## Pyridine nucleotide-disulphide oxidoreductase-like protein (BT_0434), Bacteroides thetaiotaomicron

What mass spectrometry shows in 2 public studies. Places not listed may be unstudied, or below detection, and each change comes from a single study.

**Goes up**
• egg-white protein vs glucose as sole carbon source — Bacteroides thetaiotaomicron VPI-5482 cultures in minimal medium — quantified only in Egg white (n=3)
• mucin vs glucose as sole carbon source — Bacteroides thetaiotaomicron VPI-5482 cultures in minimal medium — quantified only in Mucin (n=3)
• soy protein vs glucose as sole carbon source — Bacteroides thetaiotaomicron VPI-5482 cultures in minimal medium — quantified only in Soy protein (n=3)
• bamH deletion vs wild type — total membrane fraction of Bacteroides thetaiotaomicron VPI-5482 cultured anaerobically in rich medium — 1.6x (n=3)